**Proteome of a multidrug-resistant Candida glabrata clinical isolate in buffer [1-395 of 4353]**

Candida glabrata (Nakaseomyces glabratus) is an opportunistic yeast whose clinical isolates often resist azoles and form biofilms. Planktonic cells of a multidrug-resistant vaginal isolate were grown in yeast extract–peptone–glucose medium, washed into phosphate-buffered saline and mock-treated for six hours. They served as untreated controls in a study of the surfactants alkylamidobetaine C9 and β-escin.

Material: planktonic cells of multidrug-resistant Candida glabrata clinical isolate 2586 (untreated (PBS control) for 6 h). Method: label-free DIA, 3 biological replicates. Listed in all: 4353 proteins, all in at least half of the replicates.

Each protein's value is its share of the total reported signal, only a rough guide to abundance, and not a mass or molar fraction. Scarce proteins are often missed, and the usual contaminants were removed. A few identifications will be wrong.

1. GPD2 – Glyceraldehyde-3-phosphate dehydrogenase 2	2.8%
2. TEF1 – Elongation factor 1-alpha	2.8%
3. ENO2 – Enolase 2	2.3%
4. PGK1 – Phosphoglycerate kinase	1.5%
5. ADH1 – alcohol dehydrogenase	1.5%
6. CAGL0J06050g – Protein YGP1	1.2%
7. PYK1 – Pyruvate kinase 1	1.2%
8. YPS3 – Peptidase A1 domain-containing protein	1.1%
9. CAGL0A03168g – Uncharacterized protein	1.1%
10. AHP1 – Thioredoxin domain-containing protein	1%
11. CAGL0K06149g – 40S ribosomal protein S17-B	0.97%
12. FBA1 – Fructose-bisphosphate aldolase	0.86%
13. GPM1 – Phosphoglycerate mutase	0.84%
14. PDC1 – Pyruvate decarboxylase	0.83%
15. HTB1 – Histone H2B.1	0.75%
16. TPI1 – Triosephosphate isomerase	0.71%
17. CAGL0K03135g – Small ribosomal subunit protein uS10	0.67%
18. RPS28A – Small ribosomal subunit protein eS28	0.66%
19. CAGL0G06490g – 40S ribosomal protein S7	0.61%
20. EFB1 – Elongation factor 1-beta	0.59%
21. CAGL0E01991g – S16a	0.57%
22. CAGL0G03575g – L17A	0.57%
23. CAGL0I05874g – glycerol-1-phosphatase	0.56%
24. HTA2/HTA1 – Histone H2A.2	0.55%
25. CAGL0I01430g – Eukaryotic translation initiation factor 5A	0.53%
26. ATP1 – ATP synthase subunit alpha	0.52%
27. KAR2 – Endoplasmic reticulum chaperone BiP	0.52%
28. ATP2 – ATP synthase subunit beta	0.52%
29. RPS21 – Small ribosomal subunit protein eS21	0.52%
30. SSB1 – Ribosome-associated molecular chaperone SSB	0.52%
31. PST2 – Flavodoxin-like domain-containing protein	0.51%
32. CAGL0F02937g – L15	0.5%
33. CAGL0B04257g – L2	0.49%
34. CAGL0H00462g – Small ribosomal subunit protein uS7 domain-containing protein	0.48%
35. RPS12 – 40S ribosomal protein S12	0.48%
36. CAGL0A04521g – 40S ribosomal protein S8	0.47%
37. CAGL0J03234g – 40S ribosomal protein S24	0.47%
38. CAGL0E02255g – Uncharacterized protein	0.46%
39. CAGL0L06886g – 60S ribosomal protein L13	0.46%
40. SSA1 – Heat shock protein SSA2	0.45%
41. CAGL0J11220g – Small ribosomal subunit protein uS3	0.44%
42. RPS6A – Small ribosomal subunit protein eS6	0.44%
43. CAGL0M03861g – Large ribosomal subunit protein uL23	0.43%
44. CAGL0J00737g – 40S ribosomal protein S27	0.43%
45. CAGL0F01045g – 40S ribosomal protein S15	0.42%
46. CAGL0A00979g – Large ribosomal subunit protein eL38	0.42%
47. CAGL0H02101g – Ribosome maturation protein SDO1/SBDS N-terminal domain-containing protein	0.41%
48. CAGL0L12870g – Translationally-controlled tumor protein homolog	0.41%
49. LSP1 – Sphingolipid long chain base-responsive protein LSP1	0.41%
50. SCW4 – Family 17 glucosidase SCW4	0.4%
51. HSP60 – Heat shock protein 60, mitochondrial	0.39%
52. COF1 – Cofilin	0.39%
53. RPL30 – Large ribosomal subunit protein eL30	0.39%
54. EFT1 – Elongation factor 2	0.37%
55. RPS0 – Small ribosomal subunit protein uS2	0.37%
56. CAGL0F09031g – 40S ribosomal protein S4	0.36%
57. SOD1 – Superoxide dismutase [Cu-Zn]	0.35%
58. GLK1 – Phosphotransferase	0.34%
59. RPL31 – Large ribosomal subunit protein eL31	0.34%
60. CAGL0G01078g – L33	0.33%
61. CWP1.1 – Cell wall protein CWP1	0.33%
62. GND1 – 6-phosphogluconate dehydrogenase, decarboxylating	0.33%
63. CAGL0L08118g – 40S ribosomal protein S14	0.33%
64. ALD4 – Aldehyde dehydrogenase domain-containing protein	0.32%
65. CAGL0M10241g – Uncharacterized protein	0.32%
66. RPL11 – Large ribosomal subunit protein uL5	0.32%
67. CAGL0G08173g – Ubiquitin-like domain-containing protein	0.32%
68. CAGL0J09086g – 60S ribosomal protein L35-B	0.32%
69. EGD2 – Nascent polypeptide-associated complex subunit alpha	0.31%
70. CAGL0F07073g – Small ribosomal subunit protein uS5	0.31%
71. CPR1 – Peptidyl-prolyl cis-trans isomerase	0.3%
72. CAGL0K07414g – 60S ribosomal protein L20	0.3%
73. TIF1 – ATP-dependent RNA helicase eIF4A	0.3%
74. CAGL0M11000g – Uncharacterized protein	0.3%
75. PGI1 – Glucose-6-phosphate isomerase	0.3%
76. ACT1 – Actin	0.29%
77. CAGL0L11462g – 60S ribosomal protein L6	0.29%
78. CAGL0H08844g – Stress protein DDR48	0.29%
79. RPS29 – Small ribosomal subunit protein uS14	0.29%
80. IPP1 – Inorganic pyrophosphatase	0.28%
81. TIR1 – Cold shock-induced protein TIR1	0.28%
82. CAGL0E00869g – Hyaluronan/mRNA-binding protein domain-containing protein	0.28%
83. GPD1 – Glyceraldehyde-3-phosphate dehydrogenase 1	0.28%
84. TAL1 – Transaldolase	0.28%
85. RPS16 – Small ribosomal subunit protein uS9	0.27%
86. TKL1 – Transketolase	0.26%
87. CAGL0G07227g – 40S ribosomal protein S18-B	0.26%
88. CAGL0G01738g – Sphingolipid long chain base-responsive protein PIL1	0.26%
89. BMH1(B) – 14-3-3 domain-containing protein	0.26%
90. CAGL0J06380g – ATPase inhibitor, mitochondrial	0.26%
91. RPL2 – Large ribosomal subunit protein uL2	0.26%
92. RPP0 – 60S acidic ribosomal protein P0	0.25%
93. CAGL0K12826g – Uncharacterized protein	0.25%
94. RPL32 – Large ribosomal subunit protein eL32	0.24%
95. PST3 – Flavodoxin-like domain-containing protein	0.24%
96. CAGL0M08118g – YL17	0.24%
97. GCY1 – NADP-dependent oxidoreductase domain-containing protein	0.24%
98. CAGL0K02123g – 40S ribosomal protein S26	0.24%
99. CAGL0H08541g – HMG box domain-containing protein	0.24%
100. CAGL0A04829g – Phosphotransferase	0.23%
101. SAM2 – S-adenosylmethionine synthase	0.23%
102. CAGL0G07271g – thioredoxin-dependent peroxiredoxin	0.23%
103. TRX2 – Thioredoxin	0.22%
104. GAS2 – 1,3-beta-glucanosyltransferase	0.22%
105. ACO1 – Aconitate hydratase, mitochondrial	0.22%
106. CAGL0K10906g – 60S ribosomal protein L36	0.21%
107. RPL28 – 60S ribosomal protein L28	0.21%
108. PIL1 – Sphingolipid long chain base-responsive protein PIL1	0.2%
109. ACS1 – Acetyl-coenzyme A synthetase 1	0.2%
110. YPS9 – Peptidase A1 domain-containing protein	0.2%
111. CAGL0F08745g – Hyaluronan/mRNA-binding protein domain-containing protein	0.2%
112. GLO1 – Lactoylglutathione lyase	0.2%
113. CAGL0M13277g – Nucleoside diphosphate kinase	0.2%
114. RPS1 – Small ribosomal subunit protein eS1	0.19%
115. CAGL0D02090g – Uncharacterized protein	0.19%
116. CAGL0I03322g – Heat shock protein SSC1, mitochondrial	0.19%
117. RPL9B – L8	0.19%
118. CAGL0E03938g – 60S ribosomal protein L8	0.19%
119. MET6 – 5-methyltetrahydropteroyltriglutamate--homocysteine S-methyltransferase	0.19%
120. CAGL0A04433g – Thioredoxin domain-containing protein	0.18%
121. CAGL0L08110g – Large ribosomal subunit protein eL39	0.18%
122. PDI1 – Protein disulfide-isomerase	0.18%
123. CIT1 – Citrate synthase	0.18%
124. CAGL0L05676g – Pyrimidine-specific carbamoyl phosphate synthase-aspartate carbamoyl transferase	0.18%
125. CAGL0H09416g – AAA+ ATPase domain-containing protein	0.18%
126. PCK1 – Phosphoenolpyruvate carboxykinase (ATP)	0.17%
127. ICL1 – Isocitrate lyase	0.17%
128. HBN1 – Nitroreductase domain-containing protein	0.17%
129. CAGL0K06567g – 60S ribosomal protein L27	0.17%
130. HHF1 – Histone H4	0.17%
131. CAGL0F04213g – ADP/ATP translocase	0.17%
132. SSA3 – Uncharacterized protein	0.17%
133. CAGL0J10406g – tRNA-binding domain-containing protein	0.17%
134. BMH1(A) – 14-3-3 domain-containing protein	0.17%
135. CAGL0G05027g – Small ribosomal subunit protein uS15 N-terminal domain-containing protein	0.17%
136. CAGL0M11104g – Protein transport protein SSS1	0.17%
137. HSP10 – 10 kDa heat shock protein, mitochondrial	0.17%
138. CAGL0J11550g – Uncharacterized protein	0.16%
139. CAGL0I10516g – Uncharacterized protein	0.16%
140. CAGL0J05434g – Tropomyosin-1	0.16%
141. PAB1 – Polyadenylate-binding protein, cytoplasmic and nuclear	0.16%
142. CAGL0J10186g – Acetyltransferase component of pyruvate dehydrogenase complex	0.16%
143. ATH1 – alpha,alpha-trehalase	0.16%
144. PMA1 – Plasma membrane ATPase	0.16%
145. GSP1 – GTP-binding nuclear protein GSP1/Ran	0.15%
146. CAGL0K11572g – CS domain-containing protein	0.15%
147. HSC82 – Histidine kinase/HSP90-like ATPase domain-containing protein	0.15%
148. CAGL0M04873g – Plectin/eS10 N-terminal domain-containing protein	0.15%
149. CAGL0M06501g – RP21	0.15%
150. RPL16A – L21	0.14%
151. CTA1 – Catalase	0.14%
152. IRC15 – Dihydrolipoyl dehydrogenase	0.14%
153. CAGL0K05813g – Glutaredoxin domain-containing protein	0.14%
154. CAGL0M02695g – Large ribosomal subunit protein uL18 C-terminal eukaryotes domain-containing protein	0.14%
155. CAGL0M06523g – 60S ribosomal protein L21-A	0.14%
156. RPL3 – Large ribosomal subunit protein uL3	0.14%
157. CAGL0J09900g – Mitochondrial outer membrane protein porin 1	0.14%
158. CAGL0A03278g – L23	0.14%
159. CAGL0I08833g – Clathrin light chain	0.14%
160. CAGL0M12188g – Glycine cleavage system H protein	0.14%
161. HHT1 – Histone H3	0.14%
162. MDH1 – Malate dehydrogenase	0.14%
163. INO1 – Inositol-3-phosphate synthase	0.13%
164. TEF3 – Elongation factor 3	0.13%
165. SHM2 – Serine hydroxymethyltransferase, cytosolic	0.13%
166. CAGL0K04125g – ACB domain-containing protein	0.13%
167. IDH1 – Isocitrate dehydrogenase	0.13%
168. RGI2 – Respiratory growth induced protein 2	0.13%
169. PEP4 – Aspartate protease	0.13%
170. FPR1 – FK506-binding protein 1	0.13%
171. CAGL0G00220g – glucan 1,3-beta-glucosidase	0.13%
172. EGD1 – Nascent polypeptide-associated complex subunit beta	0.13%
173. ECM33 – Cell wall protein ECM33	0.13%
174. CAGL0E02013g – RP28	0.12%
175. CAGL0L05148g – Elongation factor 1-gamma 1	0.12%
176. CAGL0A03366g – MGS-like domain-containing protein	0.12%
177. RPS11B – RP41	0.12%
178. SAH1 – Adenosylhomocysteinase	0.12%
179. EIS1 – Eisosome protein 1	0.12%
180. QCR2 – Cytochrome b-c1 complex subunit 2, mitochondrial	0.12%
181. ATP7 – ATP synthase subunit d, mitochondrial	0.12%
182. SPG4 – Stationary phase protein 4	0.12%
183. CAGL0M05665g – Protease B inhibitor 2	0.12%
184. CAGL0G07623g – Peptide hydrolase	0.12%
185. CAGL0B01100g – Carboxypeptidase Y inhibitor	0.12%
186. CAGL0C02035g – Peptidase M20 dimerisation domain-containing protein	0.11%
187. KGD2 – dihydrolipoyllysine-residue succinyltransferase	0.11%
188. CAGL0G05269g – Protein FMP16, mitochondrial	0.11%
189. CAGL0B03619g – Cerevisin	0.11%
190. PLB2 – Lysophospholipase 2	0.11%
191. CAGL0A01111g – ATP synthase subunit epsilon, mitochondrial	0.11%
192. CAGL0F04807g – Mitochondrial outer membrane protein OM45	0.11%
193. CAGL0C04301g – RanBD1 domain-containing protein	0.11%
194. ACH1 – Acetyl-CoA hydrolase	0.11%
195. ATP5 – ATP synthase subunit 5, mitochondrial	0.11%
196. RPL7 – Large ribosomal subunit protein uL30	0.11%
197. HSP31 – D-lactate dehydratase	0.11%
198. CAGL0E03960g – RRM domain-containing protein	0.1%
199. PLB1 – Lysophospholipase 1	0.1%
200. RPS22 – Small ribosomal subunit protein uS8	0.1%
201. CYC1 – Cytochrome c	0.1%
202. CAGL0I07139g – Succinate--CoA ligase	0.1%
203. ILV5 – Ketol-acid reductoisomerase, mitochondrial	0.1%
204. MCR1 – NADH-cytochrome b5 reductase 2	0.1%
205. SEC53 – Phosphomannomutase	0.1%
206. CAGL0E01705g – Malate dehydrogenase	0.1%
207. CAGL0M12408g – 60S ribosomal protein L34-B	0.099%
208. CAGL0I01496g – Heat shock protein SSC1, mitochondrial	0.098%
209. CAGL0K06831g – Pyruvate dehydrogenase E1 component subunit beta	0.097%
210. RPS25 – Small ribosomal subunit protein eS25	0.096%
211. PYK2 – Pyruvate kinase 2	0.096%
212. CAGL0K09702g – Enoyl reductase (ER) domain-containing protein	0.095%
213. CAGL0A01716g – nicotinamidase	0.095%
214. CAGL0H04763g – RRM domain-containing protein	0.095%
215. SPE3 – PABS domain-containing protein	0.094%
216. CAGL0M13651g – Carboxypeptidase	0.094%
217. CAGL0A03117g – RRM domain-containing protein	0.093%
218. ATP3 – ATP synthase subunit gamma	0.093%
219. ERG10 – Acetyl-CoA acetyltransferase	0.093%
220. RRF1 – Ribosome-recycling factor, mitochondrial	0.092%
221. CAGL0D00198g – (R,R)-butanediol dehydrogenase	0.092%
222. CAR2 – Ornithine aminotransferase	0.092%
223. RGI1 – Respiratory growth induced protein 1	0.091%
224. RPL24 – Large ribosomal subunit protein eL24	0.091%
225. RPL10A – Large ribosomal subunit protein uL1	0.089%
226. CAGL0J07678g – SUI1 domain-containing protein	0.089%
227. GDH2 – NAD-specific glutamate dehydrogenase	0.089%
228. CDC48 – Cell division control protein 48	0.088%
229. CAGL0L01485g – Glucose-signaling factor 2	0.087%
230. MLS1 – Malate synthase	0.087%
231. CAGL0K06281g – Guanylate kinase	0.087%
232. CAGL0I10967g – Nuclear segregation protein BFR1	0.086%
233. CAGL0G05830g – AMP-activated protein kinase glycogen-binding domain-containing protein	0.086%
234. IDH2 – Isocitrate dehydrogenase	0.086%
235. UGP1 – UTP--glucose-1-phosphate uridylyltransferase	0.085%
236. HTZ1 – Histone H2A	0.084%
237. CAGL0F01683g – L1c	0.084%
238. CAGL0J02640g – Chromatin structure-remodeling complex protein RSC8	0.084%
239. CAGL0H01815g – BHLH domain-containing protein	0.083%
240. RIP1 – Cytochrome b-c1 complex subunit Rieske, mitochondrial	0.083%
241. RPL43 – Large ribosomal subunit protein eL43	0.083%
242. RKI1 – Ribose-5-phosphate isomerase	0.083%
243. CAGL0K00297g – SAC domain-containing protein	0.082%
244. CAGL0K10780g – Inosine-5'-monophosphate dehydrogenase	0.081%
245. PMI1 – Mannose-6-phosphate isomerase	0.08%
246. IDP1 – Isocitrate dehydrogenase	0.08%
247. PKAR – cAMP-dependent protein kinase regulatory subunit	0.079%
248. CAGL0F04565g – Cytochrome b-c1 complex subunit 1, mitochondrial	0.078%
249. CAGL0H08195g – STI1 domain-containing protein	0.078%
250. SAM1 – S-adenosylmethionine synthase	0.077%
251. CAGL0J01331g – NAD(P)-binding domain-containing protein	0.076%
252. CAGL0K03047g – HMG box domain-containing protein	0.076%
253. CAGL0M12991g – Threonine--tRNA ligase, cytoplasmic	0.076%
254. CAGL0K11726g – Serine--tRNA ligase, cytoplasmic	0.076%
255. SSE1 – Heat shock protein homolog SSE1	0.075%
256. CAGL0K06033g – Translation machinery-associated protein 7	0.075%
257. CAGL0G06886g – Skg3/CAF120-like PH-like domain-containing protein	0.075%
258. CAGL0J11132g – AMP-activated protein kinase glycogen-binding domain-containing protein	0.075%
259. IDP2 – Isocitrate dehydrogenase	0.074%
260. CAGL0C01947g – glutamate--tRNA ligase	0.074%
261. CAGL0E04356g – Superoxide dismutase	0.074%
262. QCR7 – Cytochrome b-c1 complex subunit 7	0.071%
263. CAGL0F04895g – Alpha-1,4 glucan phosphorylase	0.071%
264. CAGL0A01045g – fumarate hydratase	0.071%
265. CAGL0G09713g – 40S ribosomal protein S30	0.07%
266. CAGL0L08068g – Single-stranded DNA-binding protein	0.07%
267. CAGL0I02574g – NADH:flavin oxidoreductase/NADH oxidase N-terminal domain-containing protein	0.069%
268. CAGL0L06798g – Malate dehydrogenase	0.069%
269. CAGL0K03289g – Glucose-6-phosphate 1-epimerase	0.069%
270. TIF6 – Eukaryotic translation initiation factor 6	0.069%
271. YPS6 – Peptidase A1 domain-containing protein	0.069%
272. CAGL0G09581g – Elongation factor Tu	0.068%
273. CAGL0C04587g – AB hydrolase-1 domain-containing protein	0.068%
274. PST1 – Cell wall protein ECM33	0.067%
275. TIF45 – Eukaryotic translation initiation factor 4E	0.067%
276. CAGL0H06699g – Glycerol-3-phosphate dehydrogenase	0.066%
277. KGD1 – 2-oxoglutarate dehydrogenase, mitochondrial	0.066%
278. CAGL0A03388g – Ribosomal protein L15	0.065%
279. ECM4 – GST C-terminal domain-containing protein	0.064%
280. CAGL0D06556g – Aspartate--tRNA ligase, cytoplasmic	0.064%
281. GAS5 – 1,3-beta-glucanosyltransferase	0.064%
282. CAGL0K12100g – coproporphyrinogen oxidase	0.064%
283. CAGL0L12078g – Pyruvate dehydrogenase E1 component subunit alpha	0.064%
284. HRI1 – Protein HRI1	0.063%
285. MBF1 – Multiprotein-bridging factor 1	0.063%
286. HEK2 – Heterogeneous nuclear rnp K-like protein 2	0.063%
287. ZWF1 – Glucose-6-phosphate 1-dehydrogenase	0.063%
288. CAGL0L06974g – Dienelactone hydrolase domain-containing protein	0.063%
289. CAGL0L10780g – Uncharacterized protein	0.063%
290. CAGL0K05731g – Ubiquitin-like domain-containing protein	0.062%
291. PDR13 – Ribosome-associated complex subunit SSZ1	0.062%
292. TRR1 – Thioredoxin reductase	0.061%
293. HHOA – Histone H1	0.061%
294. GIN3 – Meiotic sister chromatid recombination protein 1	0.061%
295. CAGL0F01397g – Serine/threonine-protein phosphatase 2A 56 kDa regulatory subunit	0.06%
296. RPS23 – Small ribosomal subunit protein uS12	0.06%
297. CAGL0M14025g – Gfo/Idh/MocA-like oxidoreductase N-terminal domain-containing protein	0.06%
298. CAGL0K05027g – Adenylosuccinate synthetase	0.059%
299. CAGL0I10494g – MARVEL domain-containing protein	0.059%
300. CAGL0D00528g – Fatty acid synthase subunit beta	0.059%
301. TIF3 – RRM domain-containing protein	0.059%
302. FUR1 – uracil phosphoribosyltransferase	0.058%
303. SDH1 – Succinate dehydrogenase [ubiquinone] flavoprotein subunit, mitochondrial	0.058%
304. CAGL0I10406g – Proteasome alpha-type subunits domain-containing protein	0.058%
305. KRS1 – Lysine--tRNA ligase	0.056%
306. VMA2 – Vacuolar proton pump subunit B	0.056%
307. CAGL0E06138g – Fatty acid synthase subunit alpha	0.056%
308. CAGL0J07062g – Arginase	0.056%
309. LSC2 – Succinate--CoA ligase	0.055%
310. CAGL0L02013g – HMG box domain-containing protein	0.055%
311. CAGL0L05874g – 5'-3' exoribonuclease 1	0.055%
312. PIR5 – Cell wall mannoprotein PIR1-like C-terminal domain-containing protein	0.055%
313. ERG13 – Hydroxymethylglutaryl-CoA synthase	0.054%
314. DEF1 – RNA polymerase II degradation factor 1	0.054%
315. ARF1 – ADP-ribosylation factor	0.052%
316. CAGL0K02629g – Enoyl reductase (ER) domain-containing protein	0.052%
317. PIR3 – Cell wall mannoprotein PIR1-like C-terminal domain-containing protein	0.052%
318. PRO2 – glutamate-5-semialdehyde dehydrogenase	0.052%
319. DUT1 – Deoxyuridine 5'-triphosphate nucleotidohydrolase	0.051%
320. ARO3 – Phospho-2-dehydro-3-deoxyheptonate aldolase	0.051%
321. GPX2 – Glutathione peroxidase	0.051%
322. SOL3 – 6-phosphogluconolactonase-like protein	0.051%
323. CAGL0H02409g – Eukaryotic translation initiation factor 1A	0.051%
324. LIA1 – Deoxyhypusine hydroxylase	0.05%
325. SPC110 – Spindle pole body component 110	0.05%
326. CAGL0L12760g – Elongation factor 1-gamma 1	0.049%
327. CAGL0F00231g – Mitochondrial phosphate carrier protein	0.049%
328. CAGL0G06732g – 2-isopropylmalate synthase	0.049%
329. CAGL0F08987g – V-type proton ATPase subunit G	0.049%
330. CAGL0H04785g – UBX domain-containing protein	0.049%
331. ATP4 – ATP synthase subunit 4, mitochondrial	0.048%
332. CAGL0J00561g – Uncharacterized protein	0.048%
333. CAGL0H05137g – Aldehyde dehydrogenase domain-containing protein	0.048%
334. CAGL0J07128g – Dienelactone hydrolase domain-containing protein	0.048%
335. CAGL0J09614g – H/ACA ribonucleoprotein complex subunit 2	0.048%
336. CAGL0E05346g – V-type proton ATPase subunit E	0.048%
337. CAGL0M02497g – L37	0.048%
338. CAGL0H03663g – Isocitrate dehydrogenase	0.048%
339. CAGL0I04444g – Phosphoribosylaminoimidazole-succinocarboxamide synthase	0.047%
340. GAS4 – 1,3-beta-glucanosyltransferase	0.047%
341. ALA1 – Alanine--tRNA ligase	0.047%
342. RFS1 – Flavodoxin-like domain-containing protein	0.047%
343. GVP36 – Protein GVP36	0.047%
344. CAGL0I08327g – Eukaryotic translation initiation factor 2 subunit gamma	0.046%
345. CAGL0H02387g – Uncharacterized protein	0.046%
346. ARO8 – aromatic-amino-acid transaminase	0.046%
347. PXA2 – ABC transporter domain-containing protein	0.046%
348. FRDS1 – Fumarate reductase	0.046%
349. CYS4 – Cystathionine beta-synthase	0.045%
350. CAGL0E06512g – Mrp8p	0.045%
351. SUB2 – ATP-dependent RNA helicase SUB2	0.045%
352. CAGL0K01595g – Actin-related protein 2	0.045%
353. GRE3 – NADP-dependent oxidoreductase domain-containing protein	0.045%
354. CYS3 – cystathionine gamma-lyase	0.045%
355. SCL1 – Proteasome alpha-type subunits domain-containing protein	0.045%
356. ASN2 – asparagine synthase (glutamine-hydrolyzing)	0.045%
357. ACS2 – Acetyl-coenzyme A synthetase 2	0.045%
358. FPR2 – FK506-binding protein 2	0.045%
359. YPS11 – Peptidase A1 domain-containing protein	0.045%
360. CAGL0M12386g – Protein MMF1, mitochondrial	0.044%
361. CAGL0H03641g – Pdp3-interacting factor 1	0.044%
362. ENO1 – Enolase 1	0.044%
363. GRE2(A) – NAD-dependent epimerase/dehydratase domain-containing protein	0.043%
364. CAGL0G03663g – MSP domain-containing protein	0.043%
365. CAGL0G03091g – Valine--tRNA ligase, mitochondrial	0.043%
366. FBP1 – Fructose-1,6-bisphosphatase	0.043%
367. ABP1 – Actin-binding protein	0.043%
368. CAGL0M03223g – K Homology domain-containing protein	0.043%
369. ARB1 – ABC transporter domain-containing protein	0.043%
370. NOP1 – rRNA 2'-O-methyltransferase fibrillarin	0.043%
371. CAGL0K08184g – Cytochrome c peroxidase, mitochondrial	0.043%
372. PFY1 – Profilin	0.043%
373. HOM6 – Homoserine dehydrogenase	0.042%
374. BAT2 – Branched-chain-amino-acid aminotransferase	0.042%
375. ADH2 – alcohol dehydrogenase	0.042%
376. CAGL0B02431g – NADH:ubiquinone reductase (non-electrogenic)	0.042%
377. VMA1 – V-type proton ATPase catalytic subunit A	0.042%
378. CAGL0A02299g – Secreted protein	0.042%
379. CAGL0L09086g – Citrate synthase	0.042%
380. CAGL0M12837g – 2-oxoglutarate reductase	0.042%
381. CAGL0G03883g – Clp R domain-containing protein	0.042%
382. MPG1 – Mannose-1-phosphate guanyltransferase 2	0.042%
383. SNU13 – 13 kDa ribonucleoprotein-associated protein	0.042%
384. TIF32 – Eukaryotic translation initiation factor 3 subunit A	0.042%
385. UTR4 – Enolase-phosphatase E1	0.042%
386. CAGL0G05291g – N-acetyltransferase domain-containing protein	0.041%
387. GLR1 – Glutathione reductase	0.041%
388. TPS2 – Uncharacterized protein	0.041%
389. CAGL0I00814g – Uncharacterized protein	0.041%
390. CAGL0L09229g – Probable electron transfer flavoprotein subunit alpha	0.041%
391. CAGL0L09933g – CUE domain-containing protein	0.041%
392. CAGL0G00902g – RanBD1 domain-containing protein	0.041%
393. PGM1 – phosphoglucomutase (alpha-D-glucose-1,6-bisphosphate-dependent)	0.04%
394. PUB1 – RRM domain-containing protein	0.04%
395. CAGL0L06160g – Cytochrome c oxidase subunit 4, mitochondrial	0.04%

The most abundant proteins are glycolytic enzymes, elongation factor 1-alpha, alcohol dehydrogenase and ribosomal proteins. The cell wall-associated protein YGP1 and the yapsin-family protease YPS3 also rank near the top, as they do in many yeast whole-cell proteomes.